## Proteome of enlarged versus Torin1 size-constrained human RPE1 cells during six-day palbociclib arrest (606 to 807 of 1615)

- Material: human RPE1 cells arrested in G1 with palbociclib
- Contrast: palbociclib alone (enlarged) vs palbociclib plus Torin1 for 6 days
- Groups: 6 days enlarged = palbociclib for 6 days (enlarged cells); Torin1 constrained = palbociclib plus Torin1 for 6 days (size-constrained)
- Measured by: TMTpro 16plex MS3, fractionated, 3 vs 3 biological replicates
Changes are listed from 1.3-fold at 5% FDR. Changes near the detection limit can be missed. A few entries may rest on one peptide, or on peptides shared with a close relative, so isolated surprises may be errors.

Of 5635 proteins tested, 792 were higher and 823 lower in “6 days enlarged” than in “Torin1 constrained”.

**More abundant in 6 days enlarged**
- RBM15 | 1.6×, 3/3 agree, q=0.01
- C1GALT1 | 1.6×, 3/3 agree, q=0.001
- ACOX1 | 1.6×, 3/3 agree, q=2e-06
- RALB | 1.6×, 3/3 agree, q=3e-06
- ANXA1 | 1.6×, 3/3 agree, q=2e-07
- CYB5A | 1.6×, 3/3 agree, q=9e-05
- MSI2 | 1.6×, 3/3 agree, q=2e-05
- SHPK | 1.6×, 3/3 agree, q=0.009
- RETSAT | 1.6×, 3/3 agree, q=1e-06
- WDHD1 | 1.6×, 3/3 agree, q=0.005
- RAB11FIP5 | 1.6×, 3/3 agree, q=9e-07
- WLS | 1.6×, 3/3 agree, q=7e-06
- THBS1 | 1.6×, 3/3 agree, q=3e-07
- CCNK | 1.6×, 3/3 agree, q=0.02
- MEGF6 | 1.6×, 3/3 agree, q=0.001
- GLA | 1.6×, 3/3 agree, q=0.0002
- FAM3C | 1.6×, 3/3 agree, q=3e-07
- HAT1 | 1.6×, 3/3 agree, q=0.001
- MPDU1 | 1.6×, 3/3 agree, q=2e-05
- DMXL2 | 1.6×, 3/3 agree, q=0.03
- NANS | 1.6×, 3/3 agree, q=3e-07
- PECR | 1.6×, 3/3 agree, q=0.008
- TAP2 | 1.6×, 3/3 agree, q=1e-06
- LMO7 | 1.6×, 3/3 agree, q=3e-07
- GPI | 1.6×, 3/3 agree, q=6e-07
- MAP3K20 | 1.6×, 3/3 agree, q=0.0009
- DGKB | 1.6×, 3/3 agree, q=0.001
- CMPK1 | 1.6×, 3/3 agree, q=3e-07
- SETDB1 | 1.6×, 3/3 agree, q=0.03
- TAPBP | 1.6×, 3/3 agree, q=5e-05
- CYTH3 | 1.6×, 3/3 agree, q=1e-06
- TOMM34 | 1.5×, 3/3 agree, q=3e-06
- MEST | 1.5×, 3/3 agree, q=6e-07
- PGP | 1.5×, 3/3 agree, q=4e-06
- TPT1 | 1.5×, 3/3 agree, q=9e-07
- WARS1 | 1.5×, 3/3 agree, q=3e-07
- IKBIP | 1.5×, 3/3 agree, q=3e-07
- NR4A3 | 1.5×, 3/3 agree, q=3e-07
- SLC9A6 | 1.5×, 3/3 agree, q=0.0002
- SYNPO | 1.5×, 3/3 agree, q=4e-05
- GALNT2 | 1.5×, 3/3 agree, q=3e-07
- TMEM245 | 1.5×, 3/3 agree, q=0.002
- STK10 | 1.5×, 3/3 agree, q=1e-05
- CDC42EP4 | 1.5×, 3/3 agree, q=0.04
- SOAT1 | 1.5×, 3/3 agree, q=8e-05
- SIRPB1 | 1.5×, 3/3 agree, q=0.001
- LIMA1 | 1.5×, 3/3 agree, q=3e-07
- ALG13 | 1.5×, 3/3 agree, q=0.0001
- RND3 | 1.5×, 3/3 agree, q=0.001
- MB21D2 | 1.5×, 3/3 agree, q=0.02
- ANPEP | 1.5×, 3/3 agree, q=0.04
- NECAP2 | 1.5×, 3/3 agree, q=3e-07
- PRUNE2 | 1.5×, 3/3 agree, q=2e-06
- MTRR | 1.5×, 3/3 agree, q=0.002
- SMTN | 1.5×, 3/3 agree, q=1e-06
- B4GALT1 | 1.5×, 3/3 agree, q=0.0002
- C1orf50 | 1.5×, 3/3 agree, q=0.005
- LMCD1 | 1.5×, 3/3 agree, q=1e-05
- ACACA | 1.5×, 3/3 agree, q=4e-07
- RAB11A | 1.5×, 3/3 agree, q=0.003
- ITGA5 | 1.5×, 3/3 agree, q=2e-06
- VAMP7 | 1.5×, 3/3 agree, q=0.01
- SLC30A1 | 1.5×, 3/3 agree, q=5e-06
- CFAP97 | 1.5×, 3/3 agree, q=0.04
- GALT | 1.5×, 3/3 agree, q=0.0007
- ANKS3 | 1.5×, 3/3 agree, q=0.03
- TRAM1 | 1.5×, 3/3 agree, q=9e-07
- SLC25A1 | 1.5×, 3/3 agree, q=3e-06
- GSN | 1.5×, 3/3 agree, q=7e-07
- SELENOO | 1.5×, 3/3 agree, q=0.0001
- TPMT | 1.5×, 3/3 agree, q=1e-06
- LSS | 1.5×, 3/3 agree, q=1e-06
- LRCH4 | 1.5×, 3/3 agree, q=0.0004
- INHBA | 1.5×, 3/3 agree, q=0.04
- SLC3A2 | 1.5×, 3/3 agree, q=4e-07
- SIPA1L1 | 1.5×, 3/3 agree, q=0.002
- FKBP2 | 1.5×, 3/3 agree, q=0.0008
- FKBP14 | 1.5×, 3/3 agree, q=2e-06
- ATP6V0A1 | 1.5×, 3/3 agree, q=2e-06
- SLC26A2 | 1.5×, 3/3 agree, q=5e-05
- PAK1 | 1.5×, 3/3 agree, q=7e-05
- UBE2G1 | 1.5×, 3/3 agree, q=2e-05
- AP1B1 | 1.5×, 3/3 agree, q=9e-07
- SDF4 | 1.5×, 3/3 agree, q=3e-06
- MEGF8 | 1.5×, 3/3 agree, q=0.02
- PATJ | 1.5×, 3/3 agree, q=0.04
- P4HA1 | 1.5×, 3/3 agree, q=6e-06
- PIK3CB | 1.5×, 3/3 agree, q=0.02
- ANO10 | 1.5×, 3/3 agree, q=4e-07
- SH3BP5L | 1.5×, 3/3 agree, q=0.002
- P4HB | 1.5×, 3/3 agree, q=3e-07
- PPA1 | 1.5×, 3/3 agree, q=1e-06
- RETREG3 | 1.5×, 3/3 agree, q=4e-05
- TPBG | 1.5×, 3/3 agree, q=1e-05
- DENND2A | 1.5×, 3/3 agree, q=0.04
- ACSL4 | 1.5×, 3/3 agree, q=5e-07
- LPCAT1 | 1.5×, 3/3 agree, q=7e-06
- FDFT1 | 1.5×, 3/3 agree, q=7e-06
- PLS1 | 1.5×, 3/3 agree, q=0.0003
- JMJD1C | 1.5×, 3/3 agree, q=0.05
- LPIN1 | 1.5×, 3/3 agree, q=2e-05

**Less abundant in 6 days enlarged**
- FN1 | 1.5×, 3/3 agree, q=4e-07
- ANTXR2 | 1.5×, 3/3 agree, q=8e-06
- ZCCHC4 | 1.5×, 3/3 agree, q=0.008
- TARDBP | 1.5×, 3/3 agree, q=4e-05
- SUMO1 | 1.5×, 3/3 agree, q=0.0005
- NAMPT | 1.5×, 3/3 agree, q=4e-07
- RNMT | 1.5×, 3/3 agree, q=2e-06
- PTPRA | 1.5×, 3/3 agree, q=0.003
- DENND4C | 1.5×, 3/3 agree, q=0.006
- ACVR1 | 1.5×, 3/3 agree, q=0.02
- SMCHD1 | 1.5×, 3/3 agree, q=4e-07
- DNTTIP1 | 1.5×, 3/3 agree, q=0.006
- ZMYND11 | 1.5×, 3/3 agree, q=0.02
- HNRNPUL1 | 1.5×, 3/3 agree, q=4e-07
- GATAD2B | 1.5×, 3/3 agree, q=0.0001
- CFAP298 | 1.5×, 3/3 agree, q=0.02
- ACOT2 | 1.5×, 3/3 agree, q=4e-07
- WBP4 | 1.5×, 3/3 agree, q=0.02
- USP11 | 1.5×, 3/3 agree, q=1e-05
- COQ9 | 1.5×, 3/3 agree, q=1e-05
- DDAH2 | 1.5×, 3/3 agree, q=1e-06
- SLC25A24 | 1.5×, 3/3 agree, q=7e-07
- ATF1 | 1.5×, 3/3 agree, q=1e-05
- RALY | 1.5×, 3/3 agree, q=5e-07
- RPS19BP1 | 1.5×, 3/3 agree, q=0.04
- POLR1E | 1.5×, 3/3 agree, q=7e-06
- ECI1 | 1.5×, 3/3 agree, q=0.0006
- SUPV3L1 | 1.5×, 3/3 agree, q=2e-06
- LMNB2 | 1.5×, 3/3 agree, q=5e-07
- SPIN1 | 1.5×, 3/3 agree, q=0.02
- NELFA | 1.5×, 3/3 agree, q=2e-05
- HDHD5 | 1.5×, 3/3 agree, q=0.0001
- HSPE1 | 1.5×, 3/3 agree, q=7e-07
- EXOSC6 | 1.5×, 3/3 agree, q=3e-05
- UTP18 | 1.5×, 3/3 agree, q=9e-06
- STX2 | 1.5×, 3/3 agree, q=0.02
- PRKCD | 1.5×, 3/3 agree, q=0.0006
- PHF14 | 1.5×, 3/3 agree, q=0.03
- SPAG7 | 1.5×, 3/3 agree, q=8e-07
- SPNS1 | 1.5×, 3/3 agree, q=0.03
- CCDC91 | 1.5×, 3/3 agree, q=3e-05
- AK2 | 1.5×, 3/3 agree, q=8e-07
- DDX51 | 1.5×, 3/3 agree, q=0.007
- MRPL18 | 1.5×, 3/3 agree, q=0.005
- OARD1 | 1.5×, 3/3 agree, q=0.003
- TKFC | 1.5×, 3/3 agree, q=1e-06
- SNX9 | 1.5×, 3/3 agree, q=6e-07
- NPRL3 | 1.5×, 3/3 agree, q=0.04
- PLP2 | 1.5×, 3/3 agree, q=0.0005
- RRP9 | 1.5×, 3/3 agree, q=0.0003
- EGFR | 1.5×, 3/3 agree, q=6e-07
- SLC7A1 | 1.5×, 3/3 agree, q=0.002
- ANP32A | 1.5×, 3/3 agree, q=5e-07
- CPNE2 | 1.5×, 3/3 agree, q=0.0009
- PTMA | 1.5×, 3/3 agree, q=3e-05
- EXOSC9 | 1.5×, 3/3 agree, q=0.0001
- NOP58 | 1.5×, 3/3 agree, q=5e-07
- HNRNPD | 1.5×, 3/3 agree, q=5e-07
- ISY1 | 1.5×, 3/3 agree, q=0.0001
- PHF3 | 1.5×, 3/3 agree, q=0.005
- ACOT13 | 1.5×, 3/3 agree, q=1e-05
- FLNA | 1.5×, 3/3 agree, q=5e-07
- HEATR6 | 1.5×, 3/3 agree, q=0.008
- RAVER1 | 1.5×, 3/3 agree, q=0.003
- OGA | 1.5×, 3/3 agree, q=7e-07
- PPIL3 | 1.5×, 3/3 agree, q=2e-06
- IRF2BPL | 1.5×, 3/3 agree, q=2e-06
- ALYREF | 1.5×, 3/3 agree, q=7e-07
- TRAP1 | 1.5×, 3/3 agree, q=6e-07
- KIAA1671 | 1.5×, 3/3 agree, q=5e-06
- YJU2 | 1.5×, 3/3 agree, q=0.003
- ZNF451 | 1.5×, 3/3 agree, q=0.007
- RNF2 | 1.5×, 3/3 agree, q=0.001
- MED8 | 1.5×, 3/3 agree, q=0.002
- EPHB2 | 1.5×, 3/3 agree, q=0.007
- ZC3H4 | 1.5×, 3/3 agree, q=0.0006
- PHC2 | 1.5×, 3/3 agree, q=6e-05
- AKAP1 | 1.5×, 3/3 agree, q=0.0008
- OSBPL1A | 1.5×, 3/3 agree, q=9e-05
- MRPL1 | 1.5×, 3/3 agree, q=3e-05
- RNASET2 | 1.5×, 3/3 agree, q=0.0003
- NOP56 | 1.5×, 3/3 agree, q=8e-06
- NDEL1 | 1.5×, 3/3 agree, q=0.02
- POLR2I | 1.5×, 3/3 agree, q=0.001
- CTU2 | 1.5×, 3/3 agree, q=0.02
- RPL22L1 | 1.5×, 3/3 agree, q=0.0005
- SRSF1 | 1.5×, 3/3 agree, q=8e-07
- SRSF3 | 1.5×, 3/3 agree, q=5e-06
- MRPS31 | 1.5×, 3/3 agree, q=2e-06
- SORBS3 | 1.5×, 3/3 agree, q=2e-06
- C19orf25 | 1.5×, 3/3 agree, q=3e-05
- APP | 1.5×, 3/3 agree, q=2e-06
- NUMA1 | 1.5×, 3/3 agree, q=9e-07
- TCF20 | 1.5×, 3/3 agree, q=0.001
- ESF1 | 1.5×, 3/3 agree, q=0.005
- PLGRKT | 1.5×, 3/3 agree, q=0.0008
- ARID1B | 1.4×, 3/3 agree, q=0.01
- SNX8 | 1.4×, 3/3 agree, q=0.02
- SNRNP40 | 1.4×, 3/3 agree, q=1e-06
- WDR75 | 1.4×, 3/3 agree, q=4e-05
- AK5 | 1.4×, 3/3 agree, q=0.0004